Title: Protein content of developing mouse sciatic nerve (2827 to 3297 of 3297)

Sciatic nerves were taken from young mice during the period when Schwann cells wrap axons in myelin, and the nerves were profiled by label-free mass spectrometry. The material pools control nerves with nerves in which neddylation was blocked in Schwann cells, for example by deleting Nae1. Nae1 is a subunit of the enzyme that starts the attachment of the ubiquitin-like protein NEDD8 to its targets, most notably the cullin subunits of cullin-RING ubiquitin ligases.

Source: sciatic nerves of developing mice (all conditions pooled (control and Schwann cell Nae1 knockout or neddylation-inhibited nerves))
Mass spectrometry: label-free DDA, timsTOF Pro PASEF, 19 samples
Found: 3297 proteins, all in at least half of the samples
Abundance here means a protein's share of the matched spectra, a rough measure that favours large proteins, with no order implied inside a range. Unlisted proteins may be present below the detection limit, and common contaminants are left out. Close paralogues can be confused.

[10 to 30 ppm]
Abcb10, ATP-binding cassette sub-family B member 10, mitochondrial
Abcb7, Iron-sulfur clusters transporter ABCB7, mitochondrial
Abcf2, ATP-binding cassette sub-family F member 2
Ablim1, Actin-binding LIM protein 1
Abraxas2, BRISC complex subunit Abraxas 2
Acss1, Acetyl-coenzyme A synthetase 2-like, mitochondrial
Adam17, Disintegrin and metalloproteinase domain-containing protein 17
Aif1l, Allograft inflammatory factor 1-like
Aimp1, Aminoacyl tRNA synthase complex-interacting multifunctional protein 1
Akap8, A-kinase anchor protein 8
Aktip, AKT-interacting protein
Alg1, Chitobiosyldiphosphodolichol beta-mannosyltransferase
Anapc1, Anaphase-promoting complex subunit 1
Anapc2, Anaphase-promoting complex subunit 2
Anapc5, Anaphase-promoting complex subunit 5
Ankrd13a, Ankyrin repeat domain-containing protein 13A
Ankrd44, Serine/threonine-protein phosphatase 6 regulatory ankyrin repeat subunit B
Ap3m2, AP-3 complex subunit mu-2
Ap3s1, AP-3 complex subunit sigma-1
Apob, Apolipoprotein B-100
Apom, Apolipoprotein M
Arb2a, Cotranscriptional regulator ARB2A
Arhgap12, Rho GTPase-activating protein 12
Arhgap18, Rho GTPase-activating protein 18
Arhgap35, Rho GTPase-activating protein 35
Arhgap5, Rho GTPase-activating protein 5
Arhgef10l, Rho guanine nucleotide exchange factor 10-like protein
Arhgef40, Rho guanine nucleotide exchange factor 40
Arih2, E3 ubiquitin-protein ligase ARIH2
Arl6, ADP-ribosylation factor-like protein 6
Arl6ip1, ADP-ribosylation factor-like protein 6-interacting protein 1
Armcx3, Armadillo repeat-containing X-linked protein 3
Ascc2, Activating signal cointegrator 1 complex subunit 2
Aspscr1, Tether containing UBX domain for GLUT4
Ate1, Arginyl-tRNA--protein transferase 1
Atp6v0c, V-type proton ATPase 16 kDa proteolipid subunit c
Atp6v1g1, V-type proton ATPase subunit G 1
Atp9a, Probable phospholipid-transporting ATPase IIA
Azgp1, Zinc-alpha-2-glycoprotein
B4gat1, Beta-1,4-glucuronyltransferase 1
Bag1, BAG family molecular chaperone regulator 1
Baiap2, BAR/IMD domain-containing adapter protein 2
Bche, Cholinesterase
Bckdhb, 2-oxoisovalerate dehydrogenase subunit beta, mitochondrial
Bicd1, Protein bicaudal D homolog 1
Bicd2, Protein bicaudal D homolog 2
C1ra, Complement C1r-A subcomponent
C4bpa, C4b-binding protein
Cacybp, Calcyclin-binding protein
Calhm5, Calcium homeostasis modulator protein 5
Ccdc90b, Coiled-coil domain-containing protein 90B, mitochondrial
Cd2bp2, CD2 antigen cytoplasmic tail-binding protein 2
Cd93, Complement component C1q receptor
Cd99l2, CD99 antigen-like protein 2
Cdh5, Cadherin-5
Cdkn1b, Cyclin-dependent kinase inhibitor 1B
Chchd4, Mitochondrial intermembrane space import and assembly protein 40
Chdh, Choline dehydrogenase, mitochondrial
Chkb, Choline/ethanolamine kinase
Chmp7, Charged multivesicular body protein 7
Cldn1, Claudin-1
Clstn1, Calsyntenin-1
Cmas, N-acylneuraminate cytidylyltransferase
Cmtm5, CKLF-like MARVEL transmembrane domain-containing protein 5
Cnot9, CCR4-NOT transcription complex subunit 9
Cnpy3, Protein canopy homolog 3
Col4a3, Collagen alpha-3(IV) chain
Commd3, COMM domain-containing protein 3
Coro2a, Coronin-2A
Cpe, Carboxypeptidase E
Cpeb2, Cytoplasmic polyadenylation element-binding protein 2
Cpsf1, Cleavage and polyadenylation specificity factor subunit 1
Cpsf2, Cleavage and polyadenylation specificity factor subunit 2
Crat, Carnitine O-acetyltransferase
Crnkl1, Crooked neck-like protein 1
Cryz, Quinone oxidoreductase
Csf1r, Macrophage colony-stimulating factor 1 receptor
Cstf3, Cleavage stimulation factor subunit 3
Ctnna2, Catenin alpha-2
Cttnbp2nl, CTTNBP2 N-terminal-like protein
Cuta, Protein CutA
Cyb5r1, NADH-cytochrome b5 reductase 1
Cyld, Ubiquitin carboxyl-terminal hydrolase CYLD
Cyria, CYFIP-related Rac1 interactor A
Dcaf7, DDB1- and CUL4-associated factor 7
Dcaf8, DDB1- and CUL4-associated factor 8
Dcakd, Dephospho-CoA kinase domain-containing protein
Dclk2, Serine/threonine-protein kinase DCLK2
Ddc, Aromatic-L-amino-acid decarboxylase
Deptor, DEP domain-containing mTOR-interacting protein
Des, Desmin
Diras1, GTP-binding protein Di-Ras1
Dmtn, Dematin
Dnaja3, DnaJ homolog subfamily A member 3, mitochondrial
Dnajb1, DnaJ homolog subfamily B member 1
Dnajb2, DnaJ homolog subfamily B member 2
Dnajc7, DnaJ homolog subfamily C member 7
Dpp6, A-type potassium channel modulatory protein DPP6
Dpp8, Dipeptidyl peptidase 8
Dtd2, D-aminoacyl-tRNA deacylase 2
Ear2, Eosinophil cationic protein 2
Ece1, Endothelin-converting enzyme 1
Eef1e1, Eukaryotic translation elongation factor 1 epsilon-1
Eepd1, Endonuclease/exonuclease/phosphatase family domain-containing protein 1
Efcc1, EF-hand and coiled-coil domain-containing protein 1
Eipr1, EARP and GARP complex-interacting protein 1
Elob, Elongin-B
Elovl6, Very long chain fatty acid elongase 6
Elp3, Elongator complex protein 3
Emc10, ER membrane protein complex subunit 10
Epb41, Protein 4.1
Epb41l4b, Band 4.1-like protein 4B
Ephb3, Ephrin type-B receptor 3
Erap1, Endoplasmic reticulum aminopeptidase 1
Eri3, ERI1 exoribonuclease 3
Etnk1, Ethanolamine kinase 1
Evi5, Ecotropic viral integration site 5 protein
Exoc2, Exocyst complex component 2
Exoc7, Exocyst complex component 7
Fam120c, Constitutive coactivator of PPAR-gamma-like protein 2
Fam20b, Glycosaminoglycan xylosylkinase
Fau, Ubiquitin-like FUBI-ribosomal protein eS30 fusion protein
Fbxo22, F-box only protein 22
Fbxo6, F-box only protein 6
Fbxo7, F-box only protein 7
Fcho2, F-BAR domain only protein 2
Fermt3, Fermitin family homolog 3
Fhip2a, FHF complex subunit HOOK interacting protein 2A
Fip1l1, Pre-mRNA 3'-end-processing factor FIP1
Fsd1l, FSD1-like protein
Fuca1, Tissue alpha-L-fucosidase
Fundc1, FUN14 domain-containing protein 1
Fxyd6, FXYD domain-containing ion transport regulator 6
Fyco1, FYVE and coiled-coil domain-containing protein 1
Gba2, Non-lysosomal glucosylceramidase
Gbp3, Guanylate-binding protein 3
Gdap1l1, Ganglioside-induced differentiation-associated protein 1-like 1
Gdpd1, Lysophospholipase D GDPD1
Get4, Golgi to ER traffic protein 4 homolog
Gfra1, GDNF family receptor alpha-1
Gfra2, GDNF family receptor alpha-2
Ggt7, Glutathione hydrolase 7
Gipc1, PDZ domain-containing protein GIPC1
Git2, ARF GTPase-activating protein GIT2
Glrx5, Glutaredoxin-related protein 5, mitochondrial
Gne, Bifunctional UDP-N-acetylglucosamine 2-epimerase/N-acetylmannosamine kinase
Gng10, Guanine nucleotide-binding protein G(I)/G(S)/G(O) subunit gamma-10
Gng12, Guanine nucleotide-binding protein G(I)/G(S)/G(O) subunit gamma-12
Gnl1, Guanine nucleotide-binding protein-like 1
Gnpat, Dihydroxyacetone phosphate acyltransferase
Golga4, Golgin subfamily A member 4
Gopc, Golgi-associated PDZ and coiled-coil motif-containing protein
Gpc3, Glypican-3
Gpld1, Phosphatidylinositol-glycan-specific phospholipase D
Gpx3, Glutathione peroxidase 3
Grk2, Beta-adrenergic receptor kinase 1
Grpel1, GrpE protein homolog 1, mitochondrial
Gys1, Glycogen [starch] synthase, muscle
H1-5, Histone H1.5
H2ac20/Hist2h2aa1, Histone H2A type 2-C
Hebp2, Heme-binding protein 2
Hk2, Hexokinase-2
Hras, GTPase HRas
Hsd17b8, (3R)-3-hydroxyacyl-CoA dehydrogenase
Hsdl1, Inactive hydroxysteroid dehydrogenase-like protein 1
Htatsf1, 17S U2 SnRNP complex component HTATSF1
Htra2, Serine protease HTRA2, mitochondrial
Hypk, Huntingtin-interacting protein K
Ift122, Intraflagellar transport protein 122 homolog
Ik, Protein Red
Iqsec1, IQ motif and SEC7 domain-containing protein 1
Itfg1, T-cell immunomodulatory protein
Itgb5, Integrin beta-5
Itm2a, Integral membrane protein 2A
Itm2c, Integral membrane protein 2C
Itpk1, Inositol-tetrakisphosphate 1-kinase
Itsn1, Intersectin-1
Katnal1, Katanin p60 ATPase-containing subunit A-like 1
Kbtbd11, Kelch repeat and BTB domain-containing protein 11
Kif13a, Kinesin-like protein KIF13A
Kirrel1, Kin of IRRE-like protein 1
Klc4, Kinesin light chain 4
Kpna2, Importin subunit alpha-1
Lamtor1, Ragulator complex protein LAMTOR1
Lhpp, Phospholysine phosphohistidine inorganic pyrophosphate phosphatase
Lifr, Leukemia inhibitory factor receptor
Lin7c, Protein lin-7 homolog C
Lnpk, Endoplasmic reticulum junction formation protein lunapark
Loxl2, Lysyl oxidase homolog 2
Lrpap1, Alpha-2-macroglobulin receptor-associated protein
Lrrc40, Leucine-rich repeat-containing protein 40
Lrrc57, Leucine-rich repeat-containing protein 57
Lsm14a, Protein LSM14 homolog A
Lsm7, U6 snRNA-associated Sm-like protein LSm7
Magi2, Membrane-associated guanylate kinase, WW and PDZ domain-containing protein 2
Mapk8ip1, C-Jun-amino-terminal kinase-interacting protein 1
Marchf5, E3 ubiquitin-protein ligase MARCHF5
Mark3/Mark2/Mark1, MAP/microtubule affinity-regulating kinase 3
Mbnl1, Muscleblind-like protein 1
Med30, Mediator of RNA polymerase II transcription subunit 30
Mettl13, eEF1A lysine and N-terminal methyltransferase
Micos13, MICOS complex subunit MIC13
Micu3, Calcium uptake protein 3, mitochondrial
Mid1ip1, Mid1-interacting protein 1
Mrpl28, Large ribosomal subunit protein bL28m
Mrps27, Small ribosomal subunit protein mS27
Msh2, DNA mismatch repair protein Msh2
Msi2, RNA-binding protein Musashi homolog 2
Mtcl3, Microtubule cross-linking factor 3
Mtfr1l, Mitochondrial fission regulator 1-like
Mtm1, Myotubularin
Mtnd1, NADH-ubiquinone oxidoreductase chain 1
Mtor, Serine/threonine-protein kinase mTOR
Mtss1, Protein MTSS 1
Myh4, Myosin-4
Mzt2, Mitotic-spindle organizing protein 2
Naa25, N-alpha-acetyltransferase 25, NatB auxiliary subunit
Nav1, Neuron navigator 1
Ncbp1, Nuclear cap-binding protein subunit 1
Ndufa5, NADH dehydrogenase [ubiquinone] 1 alpha subcomplex subunit 5
Ndufb3, NADH dehydrogenase [ubiquinone] 1 beta subcomplex subunit 3
Ndufs4, NADH dehydrogenase [ubiquinone] iron-sulfur protein 4, mitochondrial
Nipsnap1, Protein NipSnap homolog 1
Nr3c1, Glucocorticoid receptor
Nradd, Death domain-containing membrane protein NRADD
Nrp2, Neuropilin-2
Ntrk3, NT-3 growth factor receptor
Nudt19, Acyl-coenzyme A diphosphatase NUDT19
Nup58, Nucleoporin p58/p45
Nup62, Nuclear pore glycoprotein p62
Nup85, Nuclear pore complex protein Nup85
Odr4, Protein odr-4 homolog
Os9, Protein OS-9
Osbpl8, Oxysterol-binding protein-related protein 8
Osgep, tRNA N6-adenosine threonylcarbamoyltransferase
P01654, Ig kappa chain V-III region PC 2880/PC 1229
P01796, Ig heavy chain V-III region A4
Pafah1b3, Platelet-activating factor acetylhydrolase IB subunit alpha1
Parvb, Beta-parvin
Pdcd5, Programmed cell death protein 5
Pde12, 2',5'-phosphodiesterase 12
Pdk1, [Pyruvate dehydrogenase (acetyl-transferring)] kinase isozyme 1, mitochondrial
Pdpk1, 3-phosphoinositide-dependent protein kinase 1
Pelo, Protein pelota homolog
Pfn2, Profilin-2
Pgs1, CDP-diacylglycerol--glycerol-3-phosphate 3-phosphatidyltransferase, mitochondrial
Phpt1, 14 kDa phosphohistidine phosphatase
Pigu, GPI-anchor transamidase component PIGU
Pik3r1, Phosphatidylinositol 3-kinase regulatory subunit alpha
Pip4p1, Type 1 phosphatidylinositol 4,5-bisphosphate 4-phosphatase
Pithd1, PITH domain-containing protein 1
Pld1, Phospholipase D1
Pld3, 5'-3' exonuclease PLD3
Plgrkt, Plasminogen receptor (KT)
Plod2, Procollagen-lysine,2-oxoglutarate 5-dioxygenase 2
Pls1, Plastin-1
Pltp, Phospholipid transfer protein
Plxnd1, Plexin-D1
Pmm2, Phosphomannomutase 2
Poglut2, Protein O-glucosyltransferase 2
Polr2d, DNA-directed RNA polymerase II subunit RPB4
Polr2h, DNA-directed RNA polymerases I, II, and III subunit RPABC3
Ppp1r14b, Protein phosphatase 1 regulatory subunit 14B
Ppp4r1, Serine/threonine-protein phosphatase 4 regulatory subunit 1
Ppp4r3a, Serine/threonine-protein phosphatase 4 regulatory subunit 3A
Prkacb, cAMP-dependent protein kinase catalytic subunit beta
Prkcd, Protein kinase C delta type
Prkce, Protein kinase C epsilon type
Prkra, Interferon-inducible double-stranded RNA-dependent protein kinase activator A
Prrc2c, Protein PRRC2C
Psen1, Presenilin-1
Psph, Phosphoserine phosphatase
Ptcd3, Small ribosomal subunit protein mS39
Ptdss1, Phosphatidylserine synthase 1
Pten, Phosphatidylinositol 3,4,5-trisphosphate 3-phosphatase and dual-specificity protein phosphatase PTEN
Ptgfrn, Prostaglandin F2 receptor negative regulator
Ptgis, Prostacyclin synthase
Ptpn6, Tyrosine-protein phosphatase non-receptor type 6
Ptprs, Receptor-type tyrosine-protein phosphatase S
Rab38, Ras-related protein Rab-38
Rabgef1, Rab5 GDP/GTP exchange factor
Radil, Ras-associating and dilute domain-containing protein
Ralgapa1, Ral GTPase-activating protein subunit alpha-1
Rasa2, Ras GTPase-activating protein 2
Rbbp7, Histone-binding protein RBBP7
Rbbp9, Serine hydrolase RBBP9
Rbm25, RNA-binding protein 25
Rbm42, RNA-binding protein 42
Reep1, Receptor expression-enhancing protein 1
Renbp, N-acylglucosamine 2-epimerase
Rfc5, Replication factor C subunit 5
Rfk, Riboflavin kinase
Rftn2, Raftlin-2
Rgs3, Regulator of G-protein signaling 3
Rhoj, Rho-related GTP-binding protein RhoJ
Rimkla, N-acetylaspartylglutamate synthase A
Ripor1, Rho family-interacting cell polarization regulator 1
Rmc1, Regulator of MON1-CCZ1 complex
Rmdn1, Regulator of microtubule dynamics protein 1
Rnase4, Ribonuclease 4
Rnf2, E3 ubiquitin-protein ligase RING2
Rpl18a, Large ribosomal subunit protein eL20
Rpl24, Large ribosomal subunit protein eL24
Rpl28, Large ribosomal subunit protein eL28
Rpl36a, Large ribosomal subunit protein eL42
Rps25, Small ribosomal subunit protein eS25
Rptor, Regulatory-associated protein of mTOR
Rtn4ip1, NAD(P)H oxidoreductase RTN4IP1, mitochondrial
S100a13, Protein S100-A13
Scamp5, Secretory carrier-associated membrane protein 5
Scd2, Stearoyl-CoA desaturase 2
Sdk1, Protein sidekick-1
Selenon, Selenoprotein N
Selenoo, Protein adenylyltransferase SelO, mitochondrial
Selenop, Selenoprotein P
Serinc1, Serine incorporator 1
Serinc5, Serine incorporator 5
Serpina1e, Alpha-1-antitrypsin 1-5
Sf3b4, Splicing factor 3B subunit 4
Sfxn5, Sideroflexin-5
Sh3d19, SH3 domain-containing protein 19
Sh3kbp1, SH3 domain-containing kinase-binding protein 1
Sh3pxd2a, SH3 and PX domain-containing protein 2A
Shoc2, Leucine-rich repeat protein SHOC-2
Sigmar1, Sigma non-opioid intracellular receptor 1
Sipa1, Signal-induced proliferation-associated protein 1
Slc25a35, Solute carrier family 25 member 35
Slc2a3, Solute carrier family 2, facilitated glucose transporter member 3
Slc35f6, Solute carrier family 35 member F6
Slc39a7, Zinc transporter SLC39A7
Slc4a4, Electrogenic sodium bicarbonate cotransporter 1
Slit2, Slit homolog 2 protein
Smarce1, SWI/SNF-related matrix-associated actin-dependent regulator of chromatin subfamily E member 1
Snw1, SNW domain-containing protein 1
Snx12, Sorting nexin-12
Sparcl1, SPARC-like protein 1
Sphk2, Sphingosine kinase 2
Spns1, Protein spinster homolog 1
Sqle, Squalene monooxygenase
Srpra, Signal recognition particle receptor subunit alpha
Srrm1, Serine/arginine repetitive matrix protein 1
Srrt, Serrate RNA effector molecule homolog
Srsf3, Serine/arginine-rich splicing factor 3
Srsf6, Serine/arginine-rich splicing factor 6
Stag1, Cohesin subunit SA-1
Stam2, Signal transducing adapter molecule 2
Stat5a, Signal transducer and activator of transcription 5A
Stau1, Double-stranded RNA-binding protein Staufen homolog 1
Stk38, Serine/threonine-protein kinase 38
Stk38l, Serine/threonine-protein kinase 38-like
Stn1, CST complex subunit STN1
Stx8, Syntaxin-8
Sumo1, Small ubiquitin-related modifier 1
Sun2, SUN domain-containing protein 2
Svil, Supervillin
Syn2, Synapsin-2
Syt1, Synaptotagmin-1
Syt11, Synaptotagmin-11
Syt2, Synaptotagmin-2
Tango2, Transport and Golgi organization 2 homolog
Tbc1d9b, TBC1 domain family member 9B
Tbcel, Tubulin-specific chaperone cofactor E-like protein
Tecpr1, Tectonin beta-propeller repeat-containing protein 1
Thnsl2, Threonine synthase-like 2
Thumpd1, THUMP domain-containing protein 1
Timm29, Mitochondrial import inner membrane translocase subunit Tim29
Tmem115, Transmembrane protein 115
Tmem245, Transmembrane protein 245
Tmem254, Transmembrane protein 254
Tmem259, Membralin
Tmem33, Transmembrane protein 33
Tmem62, Transmembrane protein 62
Tpcn1, Two pore calcium channel protein 1
Tram1, Translocating chain-associated membrane protein 1
Trappc1, Trafficking protein particle complex subunit 1
Trappc11, Trafficking protein particle complex subunit 11
Trappc12, Trafficking protein particle complex subunit 12
Trappc6b, Trafficking protein particle complex subunit 6B
Trim25, E3 ubiquitin/ISG15 ligase TRIM25
Trip12, E3 ubiquitin-protein ligase TRIP12
Tuba1c, Tubulin alpha-1C chain
Txnrd2, Thioredoxin reductase 2, mitochondrial
Ubac1, Ubiquitin-associated domain-containing protein 1
Ube2q1, Ubiquitin-conjugating enzyme E2 Q1
Ube3c, Ubiquitin-protein ligase E3C
Ubr2, E3 ubiquitin-protein ligase UBR2
Ubxn4, UBX domain-containing protein 4
Uevld, Ubiquitin-conjugating enzyme E2 variant 3
Usp24, Ubiquitin carboxyl-terminal hydrolase 24
Usp46/Usp12, Ubiquitin carboxyl-terminal hydrolase 46
Vamp4, Vesicle-associated membrane protein 4
Vcpip1, Deubiquitinating protein VCPIP1
Vit, Vitrin
Vps36, Vacuolar protein-sorting-associated protein 36
Vti1b, Vesicle transport through interaction with t-SNAREs homolog 1B
Vwa8, von Willebrand factor A domain-containing protein 8
Wdfy2, WD repeat and FYVE domain-containing protein 2
Wdr45b, WD repeat domain phosphoinositide-interacting protein 3
Xab2, Pre-mRNA-splicing factor SYF1
Yipf5, Protein YIPF5
Ylpm1, YLP motif-containing protein 1
Ythdf1, YTH domain-containing family protein 1
Zcchc8, Zinc finger CCHC domain-containing protein 8
Zfyve1, Zinc finger FYVE domain-containing protein 1

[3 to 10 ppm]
Abhd14b, Putative protein-lysine deacylase ABHD14B
Aldh16a1, Aldehyde dehydrogenase family 16 member A1
Aldh1a1, Aldehyde dehydrogenase 1A1
Apcs, Serum amyloid P-component
Bcl2l1, Bcl-2-like protein 1
Becn1, Beclin-1
Clic6/Clic5, Chloride intracellular channel protein 6
Coq9, Ubiquinone biosynthesis protein COQ9, mitochondrial
Cpn2, Carboxypeptidase N subunit 2
Ctif, CBP80/20-dependent translation initiation factor
Dhrs7b, Dehydrogenase/reductase SDR family member 7B
Dmwd, Dystrophia myotonica WD repeat-containing protein
Dnajc2, DnaJ homolog subfamily C member 2
Dr1, Protein Dr1
Dtd1, D-aminoacyl-tRNA deacylase 1
Ecm1, Extracellular matrix protein 1
Egln1, Egl nine homolog 1
Fmo1, Flavin-containing monooxygenase 1
Gk, Glycerol kinase
Gprc5b, G-protein coupled receptor family C group 5 member B
Gpx4, Phospholipid hydroperoxide glutathione peroxidase GPX4
Gstt2, Glutathione S-transferase theta-2
H2bc26/H2bu2, Histone H2B type 3-B
Hikeshi, Protein Hikeshi
Hsbp1, Heat shock factor-binding protein 1
Itpr1, Inositol 1,4,5-trisphosphate-gated calcium channel ITPR1
Kif3b, Kinesin-like protein KIF3B
Lemd2, LEM domain-containing protein 2
Magi1, Membrane-associated guanylate kinase, WW and PDZ domain-containing protein 1
Map3k20, Mitogen-activated protein kinase kinase kinase 20
Mboat2, Membrane-bound glycerophospholipid O-acyltransferase 2
Mcm7, DNA replication licensing factor MCM7
Mcpt4, Mast cell protease 4
Micu1, Calcium uptake protein 1, mitochondrial
Mmp15, Matrix metalloproteinase-15
Mocs3, Adenylyltransferase and sulfurtransferase MOCS3
Msra, Mitochondrial peptide methionine sulfoxide reductase
Mtmr7, Phosphatidylinositol-3-phosphate phosphatase MTMR7
Mtnd5, NADH-ubiquinone oxidoreductase chain 5
Naa50, N-alpha-acetyltransferase 50
Ndufaf2, NADH dehydrogenase [ubiquinone] 1 alpha subcomplex assembly factor 2
Necap1, Adaptin ear-binding coat-associated protein 1
Npr2, Atrial natriuretic peptide receptor 2
Nudt16l1, Tudor-interacting repair regulator protein
Otud6b, Deubiquitinase OTUD6B
Phaf1, Phagosome assembly factor 1
Pld4, 5'-3' exonuclease PLD4
Ppil1, Peptidyl-prolyl cis-trans isomerase-like 1
Ppm1b, Protein phosphatase 1B
Ppox, Protoporphyrinogen oxidase
Rabggtb, Geranylgeranyl transferase type-2 subunit beta
Retreg2, Reticulophagy regulator 2
Rfc4, Replication factor C subunit 4
Sarm1, NAD(+) hydrolase SARM1
Serinc3, Serine incorporator 3
Shc1, SHC-transforming protein 1
Syne3, Nesprin-3
Syp, Synaptophysin
Tbc1d8b, TBC1 domain family member 8B
Tcerg1, Transcription elongation regulator 1
Tmed1, Transmembrane emp24 domain-containing protein 1
Tmtc3, Protein O-mannosyl-transferase TMTC3
Ugt1a7, UDP-glucuronosyltransferase 1A7
Umps, Uridine 5'-monophosphate synthase
Use1, Vesicle transport protein USE1
Vps51, Vacuolar protein sorting-associated protein 51 homolog
Yif1b, Protein YIF1B